Chaetomium thermophilum CTHT_0002660 – Protein transport protein SEC31 [G0RZE3]

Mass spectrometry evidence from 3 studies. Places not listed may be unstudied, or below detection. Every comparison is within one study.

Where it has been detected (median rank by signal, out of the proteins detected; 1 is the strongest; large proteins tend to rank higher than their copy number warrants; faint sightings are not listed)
  mycelium — rank 140 of 3700 (1 study)
  cultured cells — rank 900 of 5000 (1 study)

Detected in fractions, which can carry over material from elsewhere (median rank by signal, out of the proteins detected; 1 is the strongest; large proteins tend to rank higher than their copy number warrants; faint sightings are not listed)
  cultured cells, high-molecular-weight SEC fractions — rank 250 of 3000 (1 study)